## MRPS5 (Mitochondrial ribosomal protein S5) in Chlorocebus sabaeus [A0A0D9RXV6]

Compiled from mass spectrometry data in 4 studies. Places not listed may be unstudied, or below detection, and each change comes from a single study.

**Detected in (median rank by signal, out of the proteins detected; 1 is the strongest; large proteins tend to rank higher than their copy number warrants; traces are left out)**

* Vero E6 cells; rank 1400 of 5100 (2 studies, 890 to 1900)
* COS-7 cells; rank 1900 of 7900 (1 study)
* Vero E6 cells (Chlorocebus sabaeus with Severe acute respiratory syndrome coronavirus 2); rank 1800 of 4400 (3 studies, 690 to 1900)